## PC O-39:2

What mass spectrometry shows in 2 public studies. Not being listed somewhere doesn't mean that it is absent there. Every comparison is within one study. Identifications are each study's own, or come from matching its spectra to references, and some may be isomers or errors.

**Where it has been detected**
• RCC4 cells (Homo sapiens); 1 study
• kidney (Mus musculus); 1 study
• liver (Mus musculus); 1 study
• small intestine (Mus musculus); 1 study